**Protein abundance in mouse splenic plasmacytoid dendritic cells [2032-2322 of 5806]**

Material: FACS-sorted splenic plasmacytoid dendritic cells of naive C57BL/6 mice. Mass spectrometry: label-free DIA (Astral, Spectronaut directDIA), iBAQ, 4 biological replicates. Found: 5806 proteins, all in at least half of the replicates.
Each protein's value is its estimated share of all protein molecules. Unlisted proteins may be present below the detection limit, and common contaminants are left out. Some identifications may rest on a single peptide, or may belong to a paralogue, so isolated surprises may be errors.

Tapbpl: 45 ppm
Nup37: 45 ppm
Abraxas2: 45 ppm
Tra2a: 45 ppm
Vps33b: 45 ppm
Nudcd2: 45 ppm, seen in 3 of 4
Inpp5k: 45 ppm
Ehd3: 45 ppm
Itprip: 45 ppm
Pdhx: 45 ppm
Mob2: 45 ppm
Dcxr: 45 ppm
Nop2: 45 ppm
Dock10: 45 ppm
Mrpl57: 45 ppm
Sec23ip: 45 ppm
Eps15l1: 45 ppm
Pdk3: 45 ppm
Pde6d: 45 ppm
Cfap20: 45 ppm
Rbbp5: 45 ppm
Ero1a: 45 ppm
Cdk4: 45 ppm
Auh: 44 ppm
Cdkn2aip: 44 ppm
Bag5: 44 ppm
Amdhd2: 44 ppm
Rbm4: 44 ppm
Exosc9: 44 ppm
Gstz1: 44 ppm
Exosc10: 44 ppm
Cherp: 44 ppm
Wdr37: 44 ppm
Tbc1d8: 44 ppm
Cnot3: 44 ppm
Ppm1a: 44 ppm
Tp53rkb: 44 ppm
Alad: 44 ppm
Pstpip1: 44 ppm
Akap8: 44 ppm
Sypl1: 44 ppm
Bcl10: 44 ppm
Memo1: 44 ppm
Thoc2: 44 ppm
Gstm2: 44 ppm
Sf3b4: 44 ppm
Stat6: 44 ppm
Taok3: 44 ppm
Cad: 44 ppm
Papss1: 44 ppm
Dnaja3: 43 ppm
Cdk5: 43 ppm
Cela1: 43 ppm
P06330 Ig heavy chain V region AC38 205.12: 43 ppm
Lpxn: 43 ppm
Hp: 43 ppm
Stag2: 43 ppm
Tpp1: 43 ppm
Dnajc11: 43 ppm
Derl1: 43 ppm
Hck: 43 ppm
Ermp1: 43 ppm
Mthfs: 43 ppm
Sec63: 43 ppm
Nup54: 43 ppm
Txnl4a: 43 ppm
Mbd2: 43 ppm
Stx8: 43 ppm
Cpsf3: 43 ppm
Rps6ka4: 43 ppm
Gclm: 43 ppm
Cpb1: 43 ppm
Mbd3: 42 ppm
Usp15: 42 ppm
Aldh4a1: 42 ppm
Tifa: 42 ppm
Mcm4: 42 ppm
Glul: 42 ppm
Myo1f: 42 ppm
B2m: 42 ppm
Stk38: 42 ppm
Map2k2: 42 ppm
Cwf19l1: 42 ppm
Uck1: 42 ppm
Aarsd1: 42 ppm
Mrpl41: 42 ppm
Cbr4: 42 ppm
Myo5a: 42 ppm
Mef2d: 42 ppm
Elmo2: 42 ppm
Sec24d: 42 ppm
Sap30: 42 ppm
Cela2a: 42 ppm
Agps: 42 ppm
Pik3ap1: 42 ppm
Slc15a4: 42 ppm
Itgax: 42 ppm
Edc4: 42 ppm
Chchd4: 42 ppm
Nae1: 42 ppm
Naa10: 42 ppm
Acox3: 42 ppm
Rfc2: 41 ppm
Mecr: 41 ppm
Rnaseh2c: 41 ppm
Btk: 41 ppm
Dera: 41 ppm
Usf1: 41 ppm
Thoc1: 41 ppm
Srrm2: 41 ppm
Dctn6: 41 ppm
Ppp1r12a: 41 ppm
Mcm6: 41 ppm
Snrnp27: 41 ppm
Unc119b: 41 ppm
Fmr1: 41 ppm
Cul1: 41 ppm
Prune1: 41 ppm
Spn: 41 ppm
Ccs: 41 ppm
Nhlrc2: 41 ppm
Add3: 41 ppm
Esyt2: 41 ppm
Grap: 41 ppm
Klc1: 41 ppm
Ncf2: 41 ppm
Elf1: 41 ppm
Grn: 41 ppm
Cst3: 41 ppm
Rilpl1: 41 ppm
Pglyrp1: 40 ppm
H2-DMb1: 40 ppm
Zfr: 40 ppm
Chchd6: 40 ppm
Dctn4: 40 ppm
Cd38: 40 ppm
Dnajc2: 40 ppm
F13a1: 40 ppm
Crk: 40 ppm
Rras: 40 ppm
Tia1: 40 ppm
Hypk: 40 ppm
Dnajc7: 40 ppm
Vps72: 40 ppm
Ero1b: 40 ppm
Crnkl1: 40 ppm
Itsn2: 40 ppm
Cel: 40 ppm
Fli1: 40 ppm
Fgb: 40 ppm
Ghitm: 39 ppm
Nedd4: 39 ppm
Gnpnat1: 39 ppm
Fbxo22: 39 ppm
Cd79a: 39 ppm
Pcbd2: 39 ppm
Atxn10: 39 ppm
Rbbp9: 39 ppm
Gss: 39 ppm
Rfc4: 39 ppm
Usp9x: 39 ppm
Dimt1: 39 ppm
Vps16: 39 ppm
Washc3: 39 ppm
Zc3h4: 39 ppm
Tbcc: 39 ppm
Retnlg: 39 ppm
Tamm41: 39 ppm
Cbl: 39 ppm
Ctsg: 39 ppm
Mrfap1: 39 ppm, seen in 3 of 4
Trappc4: 39 ppm
Nosip: 39 ppm
Nup155: 39 ppm
Arih1: 39 ppm
Ndufs6: 39 ppm
Diablo: 39 ppm
Cdc40: 39 ppm
Ogt: 39 ppm
Exoc3: 39 ppm
Iigp1: 39 ppm
Bloc1s3: 39 ppm
Ago1: 39 ppm
Ccdc43: 39 ppm
Rab11fip1: 39 ppm
Uqcrq: 39 ppm
Ggct: 39 ppm
Rnf20: 39 ppm
Ptpn11: 39 ppm
Vrk3: 38 ppm
Dcun1d1: 38 ppm
Ppp4r3a: 38 ppm
Hccs: 38 ppm
Serpinb9: 38 ppm
Bcl11a: 38 ppm
Ube2g1: 38 ppm
Enoph1: 38 ppm
Nubp2: 38 ppm
Fgfr1op2: 38 ppm
Akt1: 38 ppm
Mgat2: 38 ppm
Nfu1: 38 ppm
Ipo7: 38 ppm
Cavin2: 38 ppm
Pdlim2: 38 ppm
Atg7: 38 ppm
Pum3: 38 ppm
Gnas: 38 ppm
H2-DMa: 38 ppm, seen in 3 of 4
Dnmt1: 38 ppm
Thoc6: 38 ppm
Nup35: 38 ppm
Lamp1: 38 ppm
Ldah: 38 ppm
Ctnnb1: 38 ppm
Brcc3: 38 ppm
Tmem160: 38 ppm
Mcrip1: 38 ppm
Prp4k: 38 ppm
Eif1ad: 38 ppm, seen in 3 of 4
Rock1: 38 ppm
Tsg101: 38 ppm
Jagn1: 38 ppm
Def6: 38 ppm
Map2k3: 38 ppm
Cmc2: 38 ppm, seen in 3 of 4
Rnf213: 38 ppm
Gtf2e2: 38 ppm
Prtn3: 38 ppm
Nrbp1: 38 ppm
Zc3h11a: 37 ppm
Rock2: 37 ppm
Tial1: 37 ppm
Isy1: 37 ppm
Ccdc25: 37 ppm
Cpt1a: 37 ppm
Eloa: 37 ppm
Mtx1: 37 ppm
Gstk1: 37 ppm
Gcn1: 37 ppm
Tnpo3: 37 ppm
Ppwd1: 37 ppm
Mgat1: 37 ppm
Colgalt1: 37 ppm
Cc2d1b: 37 ppm
Lztfl1: 37 ppm
Rab6b: 37 ppm
Rasa3: 37 ppm
Rfc5: 37 ppm
Nfkbie: 37 ppm
Tubg1: 37 ppm
Nup133: 37 ppm
Nck1: 37 ppm
Commd3: 37 ppm
Mcm2: 37 ppm
Mccc1: 37 ppm
Zfand6: 37 ppm
Sympk: 37 ppm
Bloc1s5: 37 ppm
Abcf2: 36 ppm
Pigs: 36 ppm
Traf3ip3: 36 ppm
Ppp2ca: 36 ppm
Irf3: 36 ppm
Med22: 36 ppm
Nckipsd: 36 ppm
Irf9: 36 ppm
Rnase1: 36 ppm, seen in 3 of 4
Pak1: 36 ppm
Pam16: 36 ppm
Gatad2b: 36 ppm
Polr2g: 36 ppm
Entpd1: 36 ppm
Pole3: 36 ppm
Prkaa1: 36 ppm
Cd4: 36 ppm
Paf1: 36 ppm
Nif3l1: 36 ppm
Gimap7: 36 ppm
Selenot: 36 ppm
Arl2: 36 ppm
Pals2: 36 ppm
Mta3: 36 ppm
Ppp2r5a: 36 ppm
Dda1: 36 ppm
Gcdh: 36 ppm
Ubxn4: 36 ppm
Stap1: 36 ppm
Ric8a: 36 ppm
Nat10: 36 ppm
Flot2: 36 ppm